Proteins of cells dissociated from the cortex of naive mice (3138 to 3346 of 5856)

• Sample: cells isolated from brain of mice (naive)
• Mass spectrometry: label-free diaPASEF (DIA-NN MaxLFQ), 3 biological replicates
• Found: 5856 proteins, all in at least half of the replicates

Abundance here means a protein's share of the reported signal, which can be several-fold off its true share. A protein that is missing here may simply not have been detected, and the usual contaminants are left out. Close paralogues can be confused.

• Cc2d1a, Coiled-coil and C2 domain-containing protein 1A [Q8K1A6] [35 ppm]
• Rap1gap, Rap1 GTPase-activating protein 1 [A2ALS5] [35 ppm]
• Vav1, Proto-oncogene vav [P27870] [35 ppm]
• Naa15, N-alpha-acetyltransferase 15, NatA auxiliary subunit [Q80UM3] [35 ppm]
• Mrpl45, Large ribosomal subunit protein mL45 [Q9D0Q7] [35 ppm]
• Csk, Tyrosine-protein kinase CSK [P41241] [35 ppm]
• Gnb4, Guanine nucleotide-binding protein subunit beta-4 [P29387] [35 ppm]
• Sfpq, Splicing factor, proline- and glutamine-rich [Q8VIJ6] [35 ppm]
• Edc4, Enhancer of mRNA-decapping protein 4 [Q3UJB9] [35 ppm]
• Hectd4, HECT domain E3 ubiquitin protein ligase 4 [E9Q2E4] [35 ppm]
• Snrnp40, U5 small nuclear ribonucleoprotein 40 kDa protein [Q6PE01] [35 ppm]
• Pcbd2, Pterin-4-alpha-carbinolamine dehydratase 2 [Q9CZL5] [35 ppm]
• Raph1, Ras association (RalGDS/AF-6) and pleckstrin homology domains 1 [F2Z3U3] [35 ppm]
• Chrm1, Muscarinic acetylcholine receptor M1 [P12657] [35 ppm]
• Bnip1, Vesicle transport protein SEC20 [Q6QD59] [35 ppm]
• Ccdc92, Coiled-coil domain-containing protein 92 [Q8VDN4] [35 ppm]
• Reep2, Receptor expression-enhancing protein 2 [Q8VCD6] [35 ppm]
• Camlg, Guided entry of tail-anchored proteins factor CAMLG [P49070] [35 ppm]
• Ccsap, Centriole, cilia and spindle-associated protein [Q8QZT2] [35 ppm]
• Ptprn, Receptor-type tyrosine-protein phosphatase-like N [Q60673] [35 ppm]
• Map2k6, Dual specificity mitogen-activated protein kinase kinase 6 [P70236] [35 ppm]
• Kifbp, KIF-binding protein [Q6ZPU9] [35 ppm]
• Pnmal2, PNMA-like 2 [G3X9N3] [34 ppm]
• Glrx5, Glutaredoxin-related protein 5, mitochondrial [Q80Y14] [34 ppm]
• Scn3a/Scn2a/Scn9a, Sodium channel protein type 3 subunit alpha [A2ASI5] [34 ppm]
• Mrps27, Small ribosomal subunit protein mS27 [Q8BK72] [34 ppm]
• Pgm2, Phosphopentomutase [Q7TSV4] [34 ppm]
• Vps36, Vacuolar protein-sorting-associated protein 36 [Q91XD6] [34 ppm]
• Nmt2, Glycylpeptide N-tetradecanoyltransferase 2 [O70311] [34 ppm]
• Slmap, Sarcolemmal membrane-associated protein [Q3URD3] [34 ppm]
• Selenot, Thioredoxin reductase-like selenoprotein T [P62342] [34 ppm]
• Ankrd63, Ankyrin repeat domain-containing protein 63 [A2ARS0] [34 ppm]
• Sar1a, Small COPII coat GTPase SAR1A [P36536] [34 ppm]
• Sorbs1, Sorbin and SH3 domain-containing protein 1 [Q62417] [34 ppm]
• Ggps1, Geranylgeranyl pyrophosphate synthase [Q9WTN0] [34 ppm]
• Adgrb2, Adhesion G protein-coupled receptor B2 [Q8CGM1] [34 ppm]
• Enpp5, Ectonucleotide pyrophosphatase/phosphodiesterase family member 5 [Q9EQG7] [34 ppm]
• Ptdss2, Phosphatidylserine synthase 2 [Q9Z1X2] [34 ppm]
• Aplp1, Amyloid beta precursor like protein 1 [Q03157] [34 ppm]
• Pcdh9, Protocadherin 9 [F8VPK8] [34 ppm]
• Snrk, SNF-related serine/threonine-protein kinase [Q8VDU5] [34 ppm]
• Sema4a, Semaphorin-4A [Q62178] [34 ppm]
• Ero1a, ERO1-like protein alpha [Q8R180] [34 ppm]
• Il1rapl1, Interleukin-1 receptor accessory protein-like 1 [P59823] [34 ppm]
• Smim8, Small integral membrane protein 8 [Q9CQQ0] [34 ppm]
• Spast, Spastin [Q9QYY8] [34 ppm]
• Gng5, Guanine nucleotide-binding protein G(I)/G(S)/G(O) subunit gamma-5 [Q80SZ7] [34 ppm]
• Fxn, Frataxin, mitochondrial [O35943] [34 ppm]
• Myg1, MYG1 exonuclease [Q9JK81] [34 ppm]
• Ranbp2, E3 SUMO-protein ligase RanBP2 [Q9ERU9] [34 ppm]
• Mvp, Major vault protein [Q9EQK5] [34 ppm]
• Hdac4, Histone deacetylase 4 [Q6NZM9] [34 ppm]
• Prelid3a, PRELI domain containing protein 3A [Q8VE85] [34 ppm]
• Dip2a, Disco-interacting protein 2 homolog A [Q8BWT5] [34 ppm]
• Spryd4, SPRY domain-containing protein 4 [Q91WK1] [34 ppm]
• Psd, PH and SEC7 domain-containing protein 1 [Q5DTT2] [34 ppm]
• Arf4, ADP-ribosylation factor 4 [P61750] [34 ppm]
• Arfgef3, Brefeldin A-inhibited guanine nucleotide-exchange protein 3 [Q3UGY8] [34 ppm]
• Emc4, ER membrane protein complex subunit 4 [Q9CZX9] [34 ppm]
• Rims2, Regulating synaptic membrane exocytosis protein 2 [Q9EQZ7] [34 ppm]
• Mrps31, Small ribosomal subunit protein mS31 [Q61733] [34 ppm]
• Apeh, Acylamino-acid-releasing enzyme [Q8R146] [34 ppm]
• Prune1, Exopolyphosphatase PRUNE1 [Q8BIW1] [34 ppm]
• Commd9, COMM domain-containing protein 9 [Q8K2Q0] [34 ppm]
• Mprip, Myosin phosphatase Rho-interacting protein [P97434] [34 ppm]
• Araf, Serine/threonine-protein kinase A-Raf [P04627] [34 ppm]
• Yjefn3, YjeF N-terminal domain-containing protein 3 [F6W8I0] [34 ppm]
• Coq8a, Atypical kinase COQ8A, mitochondrial [Q60936] [34 ppm]
• Dkc1, H/ACA ribonucleoprotein complex subunit DKC1 [Q9ESX5] [34 ppm]
• Zfyve19, Abscission/NoCut checkpoint regulator [Q9DAZ9] [34 ppm]
• Gdap2, Ganglioside-induced differentiation-associated protein 2 [Q9DBL2] [34 ppm]
• Eif3h, Eukaryotic translation initiation factor 3 subunit H [Q91WK2] [34 ppm]
• Emc8, ER membrane protein complex subunit 8 [O70378] [34 ppm]
• Cyld, Ubiquitin carboxyl-terminal hydrolase CYLD [Q80TQ2] [34 ppm]
• Tmsb4x, Thymosin beta-4 [P20065] [34 ppm]
• Fibp, Acidic fibroblast growth factor intracellular-binding protein [Q9JI19] [34 ppm]
• Mxra7, Matrix-remodeling-associated protein 7 [Q9CZH7] [34 ppm]
• Asphd1, Aspartate beta-hydroxylase domain-containing protein 1 [Q2TA57] [34 ppm]
• Uckl1, Uridine-cytidine kinase-like 1 [Q91YL3] [34 ppm]
• Tmem121b, Transmembrane protein 121B [Q99MX7] [34 ppm]
• Sh3bp1, SH3 domain-binding protein 1 [P55194] [34 ppm]
• Naaa, N-acylethanolamine-hydrolyzing acid amidase [Q9D7V9] [34 ppm]
• Poldip2, Polymerase delta-interacting protein 2 [Q91VA6] [34 ppm]
• Gba1, Lysosomal acid glucosylceramidase [P17439] [34 ppm]
• Bace1, Beta-secretase 1 [P56818] [34 ppm]
• Mib1, E3 ubiquitin-protein ligase MIB1 [Q80SY4] [34 ppm]
• Ubfd1, Ubiquitin domain-containing protein UBFD1 [Q78JW9] [34 ppm]
• Flnb, Filamin-B [Q80X90] [34 ppm]
• Sarm1, NAD(+) hydrolase SARM1 [Q6PDS3] [34 ppm]
• Ermp1, Endoplasmic reticulum metallopeptidase 1 [Q3UVK0] [34 ppm]
• Rdh12, Retinol dehydrogenase 12 [Q8BYK4] [34 ppm]
• Mapk9, Mitogen-activated protein kinase 9 [Q9WTU6] [34 ppm]
• Triobp, TRIO and F-actin-binding protein [Q99KW3] [34 ppm]
• Ctsz, Cathepsin Z [Q9WUU7] [33 ppm]
• Akt1s1, Proline-rich AKT1 substrate 1 [Q9D1F4] [33 ppm]
• Srprb, Signal recognition particle receptor subunit beta [P47758] [33 ppm]
• Neo1, Neogenin [P97798] [33 ppm]
• GOLGA7B, Golgin subfamily A member 7B [Q9D428] [33 ppm]
• Svop, Synaptic vesicle 2-related protein [Q8BFT9] [33 ppm]
• Nherf2, Na(+)/H(+) exchange regulatory cofactor NHE-RF2 [Q9JHL1] [33 ppm]
• Celf2, CUGBP Elav-like family member 2 [Q9Z0H4] [33 ppm]
• Hccs, Holocytochrome c-type synthase [P53702] [33 ppm]
• Rin1, Ras and Rab interactor 1 [Q921Q7] [33 ppm]
• Gcsh, Glycine cleavage system H protein, mitochondrial [Q91WK5] [33 ppm]
• Rpl36a, Large ribosomal subunit protein eL42 [P83882] [33 ppm]
• Ccs, Copper chaperone for superoxide dismutase [Q9WU84] [33 ppm]
• Pex5, Peroxisomal targeting signal 1 receptor [O09012] [33 ppm]
• Farsb, Phenylalanine--tRNA ligase beta subunit [Q9WUA2] [33 ppm]
• Pgam2, Phosphoglycerate mutase 2 [O70250] [33 ppm]
• Dglucy, D-glutamate cyclase, mitochondrial [Q8BH86] [33 ppm]
• Kmt2a, Histone-lysine N-methyltransferase 2A [P55200] [33 ppm]
• Ubtd2/Ubtd1, Ubiquitin domain-containing protein 2 [Q6PGH0] [33 ppm]
• Nlgn1, Neuroligin-1 [Q99K10] [33 ppm]
• Borcs7, BLOC-1-related complex subunit 7 [Q9CRC6] [33 ppm]
• Mars1, Methionine--tRNA ligase, cytoplasmic [Q68FL6] [33 ppm]
• Mrpl9, Large ribosomal subunit protein bL9m [Q99N94] [33 ppm]
• Tcea1, Transcription elongation factor A protein 1 [P10711] [33 ppm]
• Dhrs7b, Dehydrogenase/reductase SDR family member 7B [Q99J47] [33 ppm]
• Syne2, Nesprin-2 [Q6ZWQ0] [33 ppm]
• Atp1a4, Sodium/potassium-transporting ATPase subunit alpha-4 [Q9WV27] [33 ppm]
• Gabra4, Gamma-aminobutyric acid receptor subunit alpha-4 [Q9D6F4] [33 ppm]
• Ppt1, Palmitoyl-protein thioesterase 1 [O88531] [33 ppm]
• Srsf2, Serine/arginine-rich splicing factor 2 [Q62093] [33 ppm]
• Elp3, Elongator complex protein 3 [Q9CZX0] [33 ppm]
• Gpaa1, GPI-anchor transamidase component GPAA1 [Q9WTK3] [33 ppm]
• Rab3d, Ras-related protein Rab-3D [P35276] [33 ppm]
• Trim37, E3 ubiquitin-protein ligase TRIM37 [Q6PCX9] [33 ppm]
• Gclm, Glutamate--cysteine ligase regulatory subunit [O09172] [33 ppm]
• Impact, Protein IMPACT [O55091] [33 ppm]
• Hcn1, Potassium/sodium hyperpolarization-activated cyclic nucleotide-gated channel 1 [O88704] [33 ppm]
• Mtap, S-methyl-5'-thioadenosine phosphorylase [Q9CQ65] [33 ppm]
• Slitrk5, SLIT and NTRK-like protein 5 [Q810B7] [33 ppm]
• Uba2, SUMO-activating enzyme subunit 2 [Q9Z1F9] [33 ppm]
• H2ac21, Histone H2A type 2-B [Q64522] [33 ppm]
• Bcs1l, Mitochondrial chaperone BCS1 [Q9CZP5] [33 ppm]
• Itm2b, Integral membrane protein 2B [O89051] [33 ppm]
• Trim46, Tripartite motif-containing protein 46 [Q7TNM2] [33 ppm]
• Fbll1, RNA 2'-O-methyltransferase FBLL1 [Q80WS3] [33 ppm]
• Plppr1, Phospholipid phosphatase-related protein type 1 [Q8BFZ2] [33 ppm]
• Cemip2, Cell surface hyaluronidase [Q5FWI3] [33 ppm]
• Uchl4/Uchl3, Ubiquitin carboxyl-terminal hydrolase isozyme L4 [P58321] [33 ppm]
• Clybl, Citramalyl-CoA lyase, mitochondrial [Q8R4N0] [33 ppm]
• Fmn2, Formin-2 [Q9JL04] [33 ppm]
• Htra3, Serine protease HTRA3 [Q9D236] [33 ppm]
• Chd5/Chd4, Chromodomain-helicase-DNA-binding protein 5 [A2A8L1] [33 ppm]
• Uba3, NEDD8-activating enzyme E1 catalytic subunit [Q8C878] [33 ppm]
• Rcn3, Reticulocalbin-3 [Q8BH97] [33 ppm]
• Vps33a, Vacuolar protein sorting-associated protein 33A [Q9D2N9] [33 ppm]
• Dap3, Small ribosomal subunit protein mS29 [Q9ER88] [33 ppm]
• Rapgef6, Rap guanine nucleotide exchange factor (GEF) 6 [Q5NCJ1] [33 ppm]
• Cpd, Carboxypeptidase D [O89001] [33 ppm]
• Nck2, Cytoplasmic protein NCK2 [O55033] [33 ppm]
• Nt5c3b, 7-methylguanosine phosphate-specific 5'-nucleotidase [Q3UFY7] [33 ppm]
• Nrbp1, Nuclear receptor-binding protein [Q99J45] [33 ppm]
• Pnkd, Probable thioesterase PNKD [Q69ZP3] [33 ppm]
• Eif3k, Eukaryotic translation initiation factor 3 subunit K [Q9DBZ5] [33 ppm]
• Pfdn4, Prefoldin subunit 4 [Q3UWL8] [33 ppm]
• Copz1, Coatomer subunit zeta-1 [P61924] [33 ppm]
• Arhgap25, Rho GTPase-activating protein 25 [Q8BYW1] [33 ppm]
• Tjp2, Tight junction protein 2 [Q9Z0U1] [32 ppm]
• Rps17, Small ribosomal subunit protein eS17 [P63276] [32 ppm]
• Ccdc136, Coiled-coil domain-containing protein 136 [Q3TVA9] [32 ppm]
• Hnrnpf, Heterogeneous nuclear ribonucleoprotein F [Q9Z2X1] [32 ppm]
• Hsd17b8, (3R)-3-hydroxyacyl-CoA dehydrogenase [P50171] [32 ppm]
• Cttnbp2, Cortactin-binding protein 2 [B9EJA2] [32 ppm]
• Mpdu1, Mannose-P-dolichol utilization defect 1 protein [Q9R0Q9] [32 ppm]
• Pds5b, Sister chromatid cohesion protein PDS5 homolog B [Q4VA53] [32 ppm]
• Ipcef1, Interactor protein for cytohesin exchange factors 1 [Q5DU31] [32 ppm]
• Alpl, Alkaline phosphatase, tissue-nonspecific isozyme [P09242] [32 ppm]
• Nup160, Nuclear pore complex protein Nup160 [Q9Z0W3] [32 ppm]
• Serinc1, Serine incorporator 1 [Q9QZI8] [32 ppm]
• Ddx17, Probable ATP-dependent RNA helicase DDX17 [Q501J6] [32 ppm]
• Cabp1, Calcium-binding protein 1 [Q9JLK7] [32 ppm]
• Cuedc2, CUE domain-containing protein 2 [Q9CXX9] [32 ppm]
• Tiam1, Rho guanine nucleotide exchange factor TIAM1 [Q60610] [32 ppm]
• Rbbp9, Serine hydrolase RBBP9 [O88851] [32 ppm]
• Ttll1, Polyglutamylase complex subunit TTLL1 [Q91V51] [32 ppm]
• Taok3, Serine/threonine-protein kinase TAO3 [Q8BYC6] [32 ppm]
• Daam2, Disheveled-associated activator of morphogenesis 2 [Q80U19] [32 ppm]
• C1qtnf4, Complement C1q tumor necrosis factor-related protein 4 [Q8R066] [32 ppm]
• Ppp1r1a, Protein phosphatase 1 regulatory subunit 1A [Q9ERT9] [32 ppm]
• Sec11c, Signal peptidase complex catalytic subunit SEC11C [Q9D8V7] [32 ppm]
• Smarca1/Smarca5, SWI/SNF-related matrix-associated actin-dependent regulator of chromatin subfamily A member 1 [Q6PGB8] [32 ppm]
• Akap12, A-kinase anchor protein 12 [Q9WTQ5] [32 ppm]
• Lrrtm1, Leucine-rich repeat transmembrane neuronal protein 1 [Q8K377] [32 ppm]
• Vill, Villin-like protein [Q91YD6] [32 ppm]
• C1ql3, Complement C1q-like protein 3 [Q9ESN4] [32 ppm]
• Dock9, Dedicator of cytokinesis protein 9 [Q8BIK4] [32 ppm]
• Sco1, Protein SCO1 homolog, mitochondrial [Q5SUC9] [32 ppm]
• Surf1, Surfeit locus protein 1 [P09925] [32 ppm]
• 2410002F23Rik, RIKEN cDNA 2410002F23 gene [Q3TE80] [32 ppm]
• Spcs2, Signal peptidase complex subunit 2 [Q9CYN2] [32 ppm]
• Baz1b, Tyrosine-protein kinase BAZ1B [Q9Z277] [32 ppm]
• Mtmr7, Phosphatidylinositol-3-phosphate phosphatase MTMR7 [Q9Z2C9] [32 ppm]
• Pdlim1, PDZ and LIM domain protein 1 [O70400] [32 ppm]
• QNG1, Queuosine 5'-phosphate N-glycosylase/hydrolase [G3X8U3] [32 ppm]
• Mon2, Protein MON2 homolog [Q80TL7] [32 ppm]
• Brix1, Ribosome biogenesis protein BRX1 homolog [Q9DCA5] [32 ppm]
• Bckdha, 2-oxoisovalerate dehydrogenase subunit alpha, mitochondrial [P50136] [32 ppm]
• Usp4, Ubiquitin carboxyl-terminal hydrolase 4 [P35123] [32 ppm]
• Snx30, Sorting nexin-30 [Q8CE50] [32 ppm]
• Rnps1, RNA-binding protein with serine-rich domain 1 [Q99M28] [32 ppm]
• Ik, Protein Red [Q9Z1M8] [32 ppm]
• Slco1c1, Solute carrier organic anion transporter family member 1C1 [Q9ERB5] [32 ppm]
• Safb, Scaffold attachment factor B1 [D3YXK2] [32 ppm]
• Wdr82, WD repeat-containing protein 82 [Q8BFQ4] [32 ppm]
• Elavl1, ELAV-like protein 1 [P70372] [32 ppm]
• Cpne3, Copine-3 [Q8BT60] [32 ppm]
• Gvin1, Interferon-induced very large GTPase 1 [Q80SU7] [32 ppm]